## Neutral lipids and phospholipids of non-diapause Aedes albopictus eggs, positive-ion lipidomics

Eggs of the Asian tiger mosquito were collected 11 days after laying from females reared under long days (16 h light:8 h dark), so that the eggs develop without diapause. Lipids were measured by reversed-phase LC-MS in positive ion mode. This mode captures storage lipids such as triacylglycerols and diacylglycerols as well as choline-containing phospholipids and sphingomyelins.

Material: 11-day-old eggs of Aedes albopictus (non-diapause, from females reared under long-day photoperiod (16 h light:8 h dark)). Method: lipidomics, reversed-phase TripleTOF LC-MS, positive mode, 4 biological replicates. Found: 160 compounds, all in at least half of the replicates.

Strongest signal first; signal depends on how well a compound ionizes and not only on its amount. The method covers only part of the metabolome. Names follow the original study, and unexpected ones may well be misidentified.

• PC 32:2
• TG 48:3
• TG 50:3
• TG 46:3
• TG 48:2
• TG 50:2
• TG 52:3
• TG 50:4
• TG 46:2
• TG 52:2
• DG 34:2
• TG 52:4
• TG 50:1
• TG 44:2
• TG 48:1
• TG 54:3
• SM 34:1
• TG 54:2
• TG 52:1
• SM 36:1
• DG 36:2
• TG 54:4
• PC 36:4
• TG 52:5
• DG 32:2
• DG 32:1
• TG 54:1
• LPC P-18:0
• TG 50:5
• DG 36:3
• TG 46:1
• PE P-36:1
• DG 34:3
• TG 44:1
• TG 56:2
• TG 54:5
• SM 36:2
• TG 42:2
• SM 32:1
• TG 52:6
• LPC 18:2
• SM 34:2
• TG 48:0
• TG 50:0
• TG 52:7
• TG 51:2
• LPC 16:0
• TG 56:1
• TG 54:6
• TG 49:2
• TG 54:7
• DG 36:1
• TG 52:0
• TG 56:3
• TG 49:3
• PE 38:4
• TG 42:1
• TG 53:2
• TG 51:3
• TG 58:2
• DG 30:2
• DG 36:4
• TG 51:1
• TG 49:1
• TG 53:3
• TG 58:3
• TG 54:8
• LPC 18:0
• TG 54:0
• TG 56:7
• TG 46:0
• CE 18:2
• TG 56:6
• DG 32:3
• DG 38:5
• DG 30:1
• CE 18:1
• DG 36:5
• DG 38:1
• DG 32:0
• TG 56:8
• TG 53:1
• SM 32:0
• DG 38:6
• TG 55:2
• TG 56:5
• TG 40:1
• SM 37:1
• TG 56:4
• PE 33:1
• TG 58:1
• TG 56:0
• DG 38:2
• DG 28:1
• DG 33:1
• DG 34:0
• DG 34:4
• DG 28:2
• DG 36:6
• TG 51:4
• CE 16:1
• DG 38:4
• SM 38:1
• LPE 20:5
• TG 55:1
• TG 53:4
• SM 40:2
• TG 42:0
• DG 33:2
• LPE 20:0
• DG 35:2
• TG 58:4
• PE 28:1
• DG 36:0
• DG 35:1
• TG 53:0
• DG 30:0
• DG 31:1
• LPC 19:0
• TG 40:0
• LPC 20:3
• PE 31:1
• SM 40:0
• TG 58:8
• DG 34:5
• DG 40:2
• SM 42:1
• DG 26:1
• LPC 18:1
• LPC 20:0
• DG 35:3
• DG 31:2
• DG 37:1
• TG 53:5
• PE P-40:5
• DG 38:7
• SM 30:0
• LPE 20:1
• DG 40:6
• CE 20:5
• PE 28:0
• SM 33:2
• LPC 14:0
• TG 62:1
• CE 18:3
• LPC 20:1
• LPC 24:0
• PC 40:10
• PC 36:8
• DG 40:8
• SM 40:1
• TG 58:11
• SM 30:1
• CE 20:4
• PE P-38:6
• SM 42:2
• SM 35:2
• CE 22:6
• SM 33:1
• LPE 18:0

Triacylglycerols, mostly with 46 to 52 acyl carbons and two or three double bonds, make up most of the top species. These are the main energy reserve provisioned in the yolk. Sphingomyelins and cholesteryl esters are also detected; insects cannot make sterols and must obtain them from the diet.